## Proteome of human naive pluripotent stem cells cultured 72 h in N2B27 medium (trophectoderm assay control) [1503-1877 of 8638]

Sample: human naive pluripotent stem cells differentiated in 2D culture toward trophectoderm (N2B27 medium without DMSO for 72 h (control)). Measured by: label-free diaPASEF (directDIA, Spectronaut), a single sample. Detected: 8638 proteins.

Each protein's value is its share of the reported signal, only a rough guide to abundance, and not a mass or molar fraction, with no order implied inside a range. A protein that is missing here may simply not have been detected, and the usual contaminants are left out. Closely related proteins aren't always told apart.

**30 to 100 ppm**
Gene	Accession	Description
AAMP	Q13685	Angio-associated migratory cell protein
ABCF3	Q9NUQ8	ATP-binding cassette sub-family F member 3
ACACA	Q13085	Acetyl-CoA carboxylase 1
ACBD3	Q9H3P7	Golgi resident protein GCP60
ADD1	P35611	Alpha-adducin
ADI1	Q9BV57	Acireductone dioxygenase
AFDN	P55196	Afadin
AGFG1	P52594	Arf-GAP domain and FG repeat-containing protein 1
AHCYL1	O43865	S-adenosylhomocysteine hydrolase-like protein 1
AIP	O00170	AH receptor-interacting protein
AMDHD2	Q9Y303	N-acetylglucosamine-6-phosphate deacetylase
ANP32E	Q9BTT0	Acidic leucine-rich nuclear phosphoprotein 32 family member E
ANXA4	P09525	Annexin A4
AP1M2	Q9Y6Q5	AP-1 complex subunit mu-2
AP1S1	P61966	AP-1 complex subunit sigma-1A
ARFGEF1	Q9Y6D6	Brefeldin A-inhibited guanine nucleotide-exchange protein 1
ARFIP1	P53367	Arfaptin-1
ARHGAP8	P85298	Rho GTPase-activating protein 8
ARHGEF16	Q5VV41	Rho guanine nucleotide exchange factor 16
ARID3B	Q8IVW6	AT-rich interactive domain-containing protein 3B
ARRB1	P49407	Beta-arrestin-1
ASH2L	Q9UBL3	Set1/Ash2 histone methyltransferase complex subunit ASH2
ATP2B1	P20020	Plasma membrane calcium-transporting ATPase 1
ATP6V1B1	P15313	V-type proton ATPase subunit B, kidney isoform
ATP6V1C1	P21283	V-type proton ATPase subunit C 1
ATP6V1E2	Q96A05	V-type proton ATPase subunit E 2
ATP6V1H	Q9UI12	V-type proton ATPase subunit H
AVEN	Q9NQS1	Cell death regulator Aven
BAG2	O95816	BAG family molecular chaperone regulator 2
BMS1	Q14692	Ribosome biogenesis protein BMS1 homolog
BPNT1	O95861	3'(2'),5'-bisphosphate nucleotidase 1
BRD4	O60885	Bromodomain-containing protein 4
BROX	Q5VW32	BRO1 domain-containing protein BROX
BUD31	P41223	Protein BUD31 homolog
CBS	P35520	Cystathionine beta-synthase
CCDC43	Q96MW1	Coiled-coil domain-containing protein 43
CD151	P48509	CD151 antigen
CD9	P21926	CD9 antigen
CDC42BPA	Q5VT25	Serine/threonine-protein kinase MRCK alpha
CDC73	Q6P1J9	Parafibromin
CDIPT	O14735	CDP-diacylglycerol--inositol 3-phosphatidyltransferase
CDK11A	Q9UQ88	Cyclin-dependent kinase 11A
CDK2	P24941	Cyclin-dependent kinase 2
CECR2	Q9BXF3	Chromatin remodeling regulator CECR2
CFDP1	Q9UEE9	Craniofacial development protein 1
CHERP	Q8IWX8	Calcium homeostasis endoplasmic reticulum protein
CHLSN	Q9BRJ6	Protein cholesin
CHMP1A	Q9HD42	Charged multivesicular body protein 1a
CHMP1B	Q7LBR1	Charged multivesicular body protein 1b
CHMP2A	O43633	Charged multivesicular body protein 2a
CHTOP	Q9Y3Y2	Chromatin target of PRMT1 protein
CIAO1	O76071	Probable cytosolic iron-sulfur protein assembly protein CIAO1
CKAP4	Q07065	Cytoskeleton-associated protein 4
CLINT1	Q14677	Clathrin interactor 1
CLPX	O76031	ATP-dependent clpX-like chaperone, mitochondrial
CMPK1	P30085	UMP-CMP kinase
COASY	Q13057	Bifunctional coenzyme A synthase
COPS2	P61201	COP9 signalosome complex subunit 2
COX20	Q5RI15	Cytochrome c oxidase assembly protein COX20, mitochondrial
CPNE8	Q86YQ8	Copine-8
CPSF1	Q10570	Cleavage and polyadenylation specificity factor subunit 1
CPSF2	Q9P2I0	Cleavage and polyadenylation specificity factor subunit 2
CPSF4	O95639	Cleavage and polyadenylation specificity factor subunit 4
CPT1A	P50416	Carnitine O-palmitoyltransferase 1, liver isoform
CPVL	Q9H3G5	Probable serine carboxypeptidase CPVL
CRABP1	P29762	Cellular retinoic acid-binding protein 1
CRNKL1	Q9BZJ0	Crooked neck-like protein 1
CRYZ	Q08257	Quinone oxidoreductase
CSRP1	P21291	Cysteine and glycine-rich protein 1
CTPS2	Q9NRF8	CTP synthase 2
CUL1	Q13616	Cullin-1
CUL2	Q13617	Cullin-2
CUL3	Q13618	Cullin-3
CXADR	P78310	Coxsackievirus and adenovirus receptor
CYC1	P08574	Cytochrome c1, heme protein, mitochondrial
CYP51A1	Q16850	Lanosterol 14-alpha demethylase
CYRIB	Q9NUQ9	CYFIP-related Rac1 interactor B
DDX24	Q9GZR7	ATP-dependent RNA helicase DDX24
DDX49	Q9Y6V7	Probable ATP-dependent RNA helicase DDX49
DDX54	Q8TDD1	ATP-dependent RNA helicase DDX54
DDX56	Q9NY93	Probable ATP-dependent RNA helicase DDX56
DERL1	Q9BUN8	Derlin-1
DIAPH1	O60610	Protein diaphanous homolog 1
DIMT1	Q9UNQ2	Dimethyladenosine transferase
DLGAP5	Q15398	Disks large-associated protein 5
DNAJA3	Q96EY1	DnaJ homolog subfamily A member 3, mitochondrial
DNAJC13	O75165	DnaJ homolog subfamily C member 13
DNAJC2	Q99543	DnaJ homolog subfamily C member 2
DNAJC3	Q13217	DnaJ homolog subfamily C member 3
DNAJC9	Q8WXX5	DnaJ homolog subfamily C member 9
DOCK7	Q96N67	Dedicator of cytokinesis protein 7
DPH1	Q9BZG8	2-(3-amino-3-carboxypropyl)histidine synthase subunit 1
DPM1	O60762	Dolichol-phosphate mannosyltransferase subunit 1
DPPA2	Q7Z7J5	Developmental pluripotency-associated protein 2
DRG2	P55039	Developmentally-regulated GTP-binding protein 2
DYNC1LI1	Q9Y6G9	Cytoplasmic dynein 1 light intermediate chain 1
EFHD2	Q96C19	EF-hand domain-containing protein D2
EIF1B	O60739	Eukaryotic translation initiation factor 1b
EIF2B1	Q14232	Translation initiation factor eIF2B subunit alpha
EIF2B4	Q9UI10	Translation initiation factor eIF2B subunit delta
EIF2B5	Q13144	Translation initiation factor eIF2B subunit epsilon
EIF4A2	Q14240	Eukaryotic initiation factor 4A-II
ELL	P55199	RNA polymerase II elongation factor ELL
ELOB	Q15370	Elongin-B
EMC1	Q8N766	ER membrane protein complex subunit 1
ENOPH1	Q9UHY7	Enolase-phosphatase E1
ENSA	O43768	Alpha-endosulfine
ERG28	Q9UKR5	Ergosterol biosynthetic protein 28 homolog
ERO1A	Q96HE7	ERO1-like protein alpha
ESRP1	Q6NXG1	Epithelial splicing regulatory protein 1
ESYT1	Q9BSJ8	Extended synaptotagmin-1
EXOSC10	Q01780	Exosome complex component 10
EXOSC3	Q9NQT5	Exosome complex component RRP40
EXOSC9	Q06265	Exosome complex component RRP45
FAM98A	Q8NCA5	Protein FAM98A
FASTKD1	Q53R41	FAST kinase domain-containing protein 1, mitochondrial
FDXR	P22570	NADPH:adrenodoxin oxidoreductase, mitochondrial
FUCA1	P04066	Tissue alpha-L-fucosidase
GABARAPL1	Q9H0R8	Gamma-aminobutyric acid receptor-associated protein-like 1
GALM	Q96C23	Galactose mutarotase
GCLC	P48506	Glutamate--cysteine ligase catalytic subunit
GEMIN2	O14893	Gem-associated protein 2
GEMIN4	P57678	Gem-associated protein 4
GEMIN5	Q8TEQ6	Gem-associated protein 5
GFUS	Q13630	GDP-L-fucose synthase
GLO1	Q04760	Lactoylglutathione lyase
GPD2	P43304	Glycerol-3-phosphate dehydrogenase, mitochondrial
GRB7	Q14451	Growth factor receptor-bound protein 7
GSS	P48637	Glutathione synthetase
GTF2F1	P35269	General transcription factor IIF subunit 1
GTF3C1	Q12789	General transcription factor 3C polypeptide 1
GTF3C2	Q8WUA4	General transcription factor 3C polypeptide 2
GTPBP1	O00178	GTP-binding protein 1
GYG1	P46976	Glycogenin-1
H3-3A	P84243	Histone H3.3
HDHD5	Q9BXW7	Haloacid dehalogenase-like hydrolase domain-containing 5
HEXB	P07686	Beta-hexosaminidase subunit beta
HMOX2	P30519	Heme oxygenase 2
HPDL	Q96IR7	4-hydroxyphenylpyruvate dioxygenase-like protein
HTATSF1	O43719	17S U2 SnRNP complex component HTATSF1
IDH3A	P50213	Isocitrate dehydrogenase [NAD] subunit alpha, mitochondrial
IDI1	Q13907	Isopentenyl-diphosphate Delta-isomerase 1
IMP4	Q96G21	U3 small nucleolar ribonucleoprotein protein IMP4
IRF2BPL	Q9H1B7	Probable E3 ubiquitin-protein ligase IRF2BPL
ITPA	Q9BY32	Inosine triphosphate pyrophosphatase
IVD	P26440	Isovaleryl-CoA dehydrogenase, mitochondrial
IWS1	Q96ST2	Protein IWS1 homolog
KIF11	P52732	Kinesin-like protein KIF11
KIF15	Q9NS87	Kinesin-like protein KIF15
KIF22	Q14807	Kinesin-like protein KIF22
KIF5B	P33176	Kinesin-1 heavy chain
KPNA5	O15131	Importin subunit alpha-6
LAMP2	P13473	Lysosome-associated membrane glycoprotein 2
LARS2	Q15031	Leucine--tRNA ligase, mitochondrial
LETM1	O95202	Mitochondrial proton/calcium exchanger protein
LRSAM1	Q6UWE0	E3 ubiquitin-protein ligase LRSAM1
LSM14A	Q8ND56	Protein LSM14 homolog A
LYPLAL1	Q5VWZ2	Lysophospholipase-like protein 1
MAGT1	Q9H0U3	Dolichyl-diphosphooligosaccharide--protein glycosyltransferase subunit MAGT1
MAK16	Q9BXY0	Protein MAK16 homolog
MAP1LC3B2/MAP1LC3B	A6NCE7	Microtubule-associated protein 1 light chain 3 beta 2
MAPK14	Q16539	Mitogen-activated protein kinase 14
MCAM	P43121	Cell surface glycoprotein MUC18
MESD	Q14696	LRP chaperone MESD
METAP1	P53582	Methionine aminopeptidase 1
MGST2	Q99735	Microsomal glutathione S-transferase 2
MIOS	Q9NXC5	GATOR2 complex protein MIOS
MOB4	Q9Y3A3	MOB-like protein phocein
MORC3	Q14149	MORC family CW-type zinc finger protein 3
MORF4L1	Q9UBU8	Mortality factor 4-like protein 1
MPDU1	O75352	Mannose-P-dolichol utilization defect 1 protein
MPHOSPH10	O00566	U3 small nucleolar ribonucleoprotein protein MPP10
MRPL11	Q9Y3B7	Large ribosomal subunit protein uL11m
MRPS23	Q9Y3D9	Small ribosomal subunit protein mS23
MRPS27	Q92552	Small ribosomal subunit protein mS27
MRPS34	P82930	Small ribosomal subunit protein mS34
MSH3	P20585	DNA mismatch repair protein Msh3
MT-CO2	P00403	Cytochrome c oxidase subunit 2
MT1F	P04733	Metallothionein-1F
MTAP	Q13126	S-methyl-5'-thioadenosine phosphorylase
MTDH	Q86UE4	Protein LYRIC
MTHFD2	P13995	Bifunctional methylenetetrahydrofolate dehydrogenase/cyclohydrolase, mitochondrial
NAA25	Q14CX7	N-alpha-acetyltransferase 25, NatB auxiliary subunit
NAE1	Q13564	NEDD8-activating enzyme E1 regulatory subunit
NCAPD2	Q15021	Condensin complex subunit 1
NCBP1	Q09161	Nuclear cap-binding protein subunit 1
NCBP2	P52298	Nuclear cap-binding protein subunit 2
NCEH1	Q6PIU2	Neutral cholesterol ester hydrolase 1
NCLN	Q969V3	BOS complex subunit NCLN
NDUFA6	P56556	NADH dehydrogenase [ubiquinone] 1 alpha subcomplex subunit 6
NDUFA8	P51970	NADH dehydrogenase [ubiquinone] 1 alpha subcomplex subunit 8
NDUFA9	Q16795	NADH dehydrogenase [ubiquinone] 1 alpha subcomplex subunit 9, mitochondrial
NDUFS1	P28331	NADH-ubiquinone oxidoreductase 75 kDa subunit, mitochondrial
NEDD8	Q15843	Ubiquitin-like protein NEDD8
NES	P48681	Nestin
NHP2	Q9NX24	H/ACA ribonucleoprotein complex subunit 2
NIF3L1	Q9GZT8	NIF3-like protein 1
NIFK	Q9BYG3	MKI67 FHA domain-interacting nucleolar phosphoprotein
NMD3	Q96D46	60S ribosomal export protein NMD3
NOC4L	Q9BVI4	Nucleolar complex protein 4 homolog
NOL6	Q9H6R4	Nucleolar protein 6
NPLOC4	Q8TAT6	Nuclear protein localization protein 4 homolog
NSF	P46459	Vesicle-fusing ATPase
NUBP2	Q9Y5Y2	Cytosolic Fe-S cluster assembly factor NUBP2
NUDT1	P36639	Oxidized purine nucleoside triphosphate hydrolase
NUDT15	Q9NV35	Nucleotide triphosphate diphosphatase NUDT15
NUDT16L1	Q9BRJ7	Tudor-interacting repair regulator protein
NUDT4	Q9NZJ9	Diphosphoinositol polyphosphate phosphohydrolase 2
NUF2	Q9BZD4	Kinetochore protein Nuf2
NUMA1	Q14980	Nuclear mitotic apparatus protein 1
NUP37	Q8NFH4	Nucleoporin Nup37
NUP85	Q9BW27	Nuclear pore complex protein Nup85
NUP98	P52948	Nuclear pore complex protein Nup98-Nup96
NXF1	Q9UBU9	Nuclear RNA export factor 1
NXN	Q6DKJ4	Nucleoredoxin
OGDH	Q02218	2-oxoglutarate dehydrogenase complex component E1
OGT	O15294	UDP-N-acetylglucosamine--peptide N-acetylglucosaminyltransferase 110 kDa subunit
OSBP	P22059	Oxysterol-binding protein 1
OSGEP	Q9NPF4	tRNA N6-adenosine threonylcarbamoyltransferase
PACSIN3	Q9UKS6	Protein kinase C and casein kinase substrate in neurons protein 3
PAIP1	Q9H074	Polyadenylate-binding protein-interacting protein 1
PAK1IP1	Q9NWT1	p21-activated protein kinase-interacting protein 1
PAPSS2	O95340	Bifunctional 3'-phosphoadenosine 5'-phosphosulfate synthase 2
PCLO	Q9Y6V0	Protein piccolo
PDHX	O00330	Pyruvate dehydrogenase protein X component, mitochondrial
PDLIM5	Q96HC4	PDZ and LIM domain protein 5
PFDN6	O15212	Prefoldin subunit 6
PGM1	P36871	Phosphoglucomutase-1
PKP3	Q9Y446	Plakophilin-3
PLCB3	Q01970	1-phosphatidylinositol 4,5-bisphosphate phosphodiesterase beta-3
PLCH1	Q4KWH8	1-phosphatidylinositol 4,5-bisphosphate phosphodiesterase eta-1
PLD3	Q8IV08	5'-3' exonuclease PLD3
PLEKHA5	Q9HAU0	Pleckstrin homology domain-containing family A member 5
PMM2	O15305	Phosphomannomutase 2
PMPCA	Q10713	Mitochondrial-processing peptidase subunit alpha
PMVK	Q15126	Phosphomevalonate kinase
PNPT1	Q8TCS8	Polyribonucleotide nucleotidyltransferase 1, mitochondrial
POLD1	P28340	DNA polymerase delta catalytic subunit
POLDIP2	Q9Y2S7	Polymerase delta-interacting protein 2
POLR1E	Q9GZS1	DNA-directed RNA polymerase I subunit RPA49
POLR2A	P24928	DNA-directed RNA polymerase II subunit RPB1
POLR2B	P30876	DNA-directed RNA polymerase II subunit RPB2
PPFIA1	Q13136	Liprin-alpha-1
PPP2R5E	Q16537	Serine/threonine-protein phosphatase 2A 56 kDa regulatory subunit epsilon isoform
PPP4C	P60510	Serine/threonine-protein phosphatase 4 catalytic subunit
PPP4R3A	Q6IN85	Serine/threonine-protein phosphatase 4 regulatory subunit 3A
PREP	P48147	Prolyl endopeptidase
PRPF31	Q8WWY3	U4/U6 small nuclear ribonucleoprotein Prp31
PRPF4	O43172	U4/U6 small nuclear ribonucleoprotein Prp4
PRPSAP2	O60256	Phosphoribosyl pyrophosphate synthase-associated protein 2
PSME1	Q06323	Proteasome activator complex subunit 1
PSME4	Q14997	Proteasome activator complex subunit 4
PSMF1	Q92530	Proteasome inhibitor PI31 subunit
PSMG1	O95456	Proteasome assembly chaperone 1
PTPN2	P17706	Tyrosine-protein phosphatase non-receptor type 2
PUM1	Q14671	Pumilio homolog 1
PUS1	Q9Y606	Pseudouridylate synthase 1 homolog
PWP1	Q13610	Periodic tryptophan protein 1 homolog
QKI	Q96PU8	KH domain-containing RNA-binding protein QKI
RAB18	Q9NP72	Ras-related protein Rab-18
RAB8A	P61006	Ras-related protein Rab-8A
RABL3	Q5HYI8	Rab-like protein 3
RAD50	Q92878	DNA repair protein RAD50
RANBP3	Q9H6Z4	Ran-binding protein 3
RBM19	Q9Y4C8	Probable RNA-binding protein 19
RBM22	Q9NW64	Pre-mRNA-splicing factor RBM22
RBM34	P42696	RNA-binding protein 34
RBPMS	Q93062	RNA-binding protein with multiple splicing
RCOR1	Q9UKL0	REST corepressor 1
RECQL	P46063	ATP-dependent DNA helicase Q1
RFC3	P40938	Replication factor C subunit 3
RNF114	Q9Y508	E3 ubiquitin-protein ligase RNF114
RNF2	Q99496	E3 ubiquitin-protein ligase RING2
RNMT	O43148	mRNA cap guanine-N(7) methyltransferase
RO60	P10155	RNA-binding protein RO60
ROCK2	O75116	Rho-associated protein kinase 2
RPRD1B	Q9NQG5	Regulation of nuclear pre-mRNA domain-containing protein 1B
RPS4Y1	P22090	Small ribosomal subunit protein eS4, Y isoform 1
RPS6KA4	O75676	Ribosomal protein S6 kinase alpha-4
RRM1	P23921	Ribonucleoside-diphosphate reductase large subunit
RRP15	Q9Y3B9	RRP15-like protein
S100A10	P60903	Protein S100-A10
S100A16	Q96FQ6	Protein S100-A16
SCP2	P22307	Sterol carrier protein 2
SCRN1	Q12765	Secernin-1
SDHB	P21912	Succinate dehydrogenase [ubiquinone] iron-sulfur subunit, mitochondrial
SEC61G	P60059	Protein transport protein Sec61 subunit gamma
SEH1L	Q96EE3	Nucleoporin SEH1
SELENOH	Q8IZQ5	Selenoprotein H
SERF2	P84101	Small EDRK-rich factor 2
SETX	Q7Z333	Probable helicase senataxin
SH3BGRL3	Q9H299	SH3 domain-binding glutamic acid-rich-like protein 3
SHMT1	P34896	Serine hydroxymethyltransferase, cytosolic
SIN3A	Q96ST3	Paired amphipathic helix protein Sin3a
SLC12A2	P55011	Solute carrier family 12 member 2
SLC16A1	P53985	Monocarboxylate transporter 1
SLC1A5	Q15758	Neutral amino acid transporter B(0)
SLC25A4	P12235	ADP/ATP translocase 1
SLC27A4	Q6P1M0	Long-chain fatty acid transport protein 4
SLC4A1AP	Q9BWU0	Kanadaptin
SLX9	Q9NSI2	Ribosome biogenesis protein SLX9 homolog
SMC2	O95347	Structural maintenance of chromosomes protein 2
SMC4	Q9NTJ3	Structural maintenance of chromosomes protein 4
SMG1	Q96Q15	Serine/threonine-protein kinase SMG1
SMNDC1	O75940	Survival of motor neuron-related-splicing factor 30
SNX1	Q13596	Sorting nexin-1
SNX3	O60493	Sorting nexin-3
SNX6	Q9UNH7	Sorting nexin-6
SPAG7	O75391	Sperm-associated antigen 7
SPART	Q8N0X7	Spartin
SPINT1	O43278	Kunitz-type protease inhibitor 1
SPTY2D1	Q68D10	Protein SPT2 homolog
SRPRB	Q9Y5M8	Signal recognition particle receptor subunit beta
SRSF10	O75494	Serine/arginine-rich splicing factor 10
SRSF4	Q08170	Serine/arginine-rich splicing factor 4
STK10	O94804	Serine/threonine-protein kinase 10
SUCLG1	P53597	Succinate--CoA ligase [ADP/GDP-forming] subunit alpha, mitochondrial
SWAP70	Q9UH65	Switch-associated protein 70
TACC2	O95359	Transforming acidic coiled-coil-containing protein 2
TAF6L	Q9Y6J9	TAF6-like RNA polymerase II p300/CBP-associated factor-associated factor 65 kDa subunit 6L
TBC1D22B	Q9NU19	TBC1 domain family member 22B
TBC1D23	Q9NUY8	TBC1 domain family member 23
TEX10	Q9NXF1	Testis-expressed protein 10
TFAP2C	Q92754	Transcription factor AP-2 gamma
THOC3	Q96J01	THO complex subunit 3
TIAL1	Q01085	Nucleolysin TIAR
TIMM23	O14925	Mitochondrial import inner membrane translocase subunit Tim23
TM9SF3	Q9HD45	Transmembrane 9 superfamily member 3
TMED4	Q7Z7H5	Transmembrane emp24 domain-containing protein 4
TMEM167A	Q8TBQ9	Protein kish-A
TMEM41B	Q5BJD5	Transmembrane protein 41B
TMSB10	P63313	Thymosin beta-10
TMX2	Q9Y320	Thioredoxin-related transmembrane protein 2
TNRC6A	Q8NDV7	Trinucleotide repeat-containing gene 6A protein
TOPBP1	Q92547	DNA topoisomerase 2-binding protein 1
TOR1AIP1	Q5JTV8	Torsin-1A-interacting protein 1
TPP2	P29144	Tripeptidyl-peptidase 2
TPX2	Q9ULW0	Targeting protein for Xklp2
TRAPPC4	Q9Y296	Trafficking protein particle complex subunit 4
TRIP12	Q14669	E3 ubiquitin-protein ligase TRIP12
TRMT1	Q9NXH9	tRNA (guanine(26)-N(2))-dimethyltransferase
TRMT10C	Q7L0Y3	tRNA methyltransferase 10 homolog C
TSFM	P43897	Elongation factor Ts, mitochondrial
TWF1	Q12792	Twinfilin-1
TXLNG	Q9NUQ3	Gamma-taxilin
TYMS	P04818	Thymidylate synthase
UBA6	A0AVT1	Ubiquitin-like modifier-activating enzyme 6
UBE2E2	Q96LR5	Ubiquitin-conjugating enzyme E2 E2
UBE2G1	P62253	Ubiquitin-conjugating enzyme E2 G1
UBE2S	Q16763	Ubiquitin-conjugating enzyme E2 S
UBFD1	O14562	Ubiquitin domain-containing protein UBFD1
UBR4	Q5T4S7	E3 ubiquitin-protein ligase UBR4
UBR5	O95071	E3 ubiquitin-protein ligase UBR5
UGGT2	Q9NYU1	UDP-glucose:glycoprotein glucosyltransferase 2
UNC45A	Q9H3U1	Protein unc-45 homolog A
UTP20	O75691	Small subunit processome component 20 homolog
UTP3	Q9NQZ2	Something about silencing protein 10
VPS25	Q9BRG1	Vacuolar protein-sorting-associated protein 25
VPS29	Q9UBQ0	Vacuolar protein sorting-associated protein 29
VPS4A	Q9UN37	Vacuolar protein sorting-associated protein 4A
VRK1	Q99986	Serine/threonine-protein kinase VRK1
VSNL1	P62760	Visinin-like protein 1
WDR59	Q6PJI9	GATOR2 complex protein WDR59
XPOT	O43592	Exportin-T
XRCC1	P18887	DNA repair protein XRCC1
YES1	P07947	Tyrosine-protein kinase Yes
YKT6	O15498	Synaptobrevin homolog YKT6
YTHDC1	Q96MU7	YTH domain-containing protein 1
ZFPL1	O95159	Zinc finger protein-like 1
ZFR	Q96KR1	Zinc finger RNA-binding protein
ZMPSTE24	O75844	CAAX prenyl protease 1 homolog
ZMYM3	Q14202	Zinc finger MYM-type protein 3
ZNF326	Q5BKZ1	DBIRD complex subunit ZNF326
ZNF638	Q14966	Zinc finger protein 638
ZRANB2	O95218	Zinc finger Ran-binding domain-containing protein 2